## Lanosterol

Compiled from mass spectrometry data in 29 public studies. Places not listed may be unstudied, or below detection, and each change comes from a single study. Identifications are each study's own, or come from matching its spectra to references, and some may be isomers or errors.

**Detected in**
blood plasma (Homo sapiens); 3 studies
feces (Homo sapiens); 3 studies
breast milk (Homo sapiens); 2 studies
blood plasma (Bos taurus); 1 study
uterine fluid (Bos taurus); 1 study
feces (Felis catus); 1 study
liver (Homo sapiens); 1 study
amniotic fluid (Homo sapiens); 1 study
cultured cells (Mortierella alpina); 1 study
hindbrain (Mus musculus); 1 study
glioblastoma neurospheres (Mus musculus); 1 study
bone marrow-derived macrophages (Mus musculus); 1 study
RAW264.7 cells (Mus musculus); 1 study
small intestine contents (Mus musculus); 1 study
cerebral cortex (Mus musculus); 1 study
feces (Mus musculus); 1 study
blood serum (Mus musculus); 1 study
CD4+ T cells (Mus musculus); 1 study
amniotic fluid (Rattus norvegicus); 1 study
esophageal epithelium (Rattus norvegicus); 1 study
cerebral cortex (Rattus norvegicus); 1 study
feces (Sus scrofa); 1 study
feces (Sus scrofa with Escherichia coli); 1 study
feces (microbial community with Canis lupus familiaris); 1 study
feces (microbial community with Homo sapiens); 1 study

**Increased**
feces of adult C57BL/6 mice; specific-pathogen-free microbiota vs germ-free: 2.8× (n=6)
thioglycollate-elicited peritoneal macrophages of male mice; high cholesterol/high fat diet vs normal diet, both Ldlr knockout: 2.9× (n=9)
thioglycollate-elicited peritoneal macrophages of male mice; Ldlr knockout vs wild type, both on high cholesterol/high fat diet: 2.1× (n=9)
RAW 264.7 mouse macrophage cells; KLA (24 h) vs vehicle: 36× (n=3)
endoplasmic reticulum isolated from RAW 264.7 mouse macrophage cells; KLA (24 h) vs vehicle: 18× (n=3)
mitochondria isolated from RAW 264.7 mouse macrophage cells; KLA (24 h) vs vehicle: 35× (n=3)
nuclei isolated from RAW 264.7 mouse macrophage cells; KLA (24 h) vs vehicle: 52× (n=3)
plasma membrane isolated from RAW 264.7 mouse macrophage cells; KLA (24 h) vs vehicle: 21× (n=3)

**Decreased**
in vitro differentiated CD4+ T cells from wild-type C57BL/6 mice; Th17 conditions vs no added cytokines, wild type: 5.2× (n=3)
feces of weaned piglets; day 6 vs day -1 in sham-dosed controls: 64× (n=4)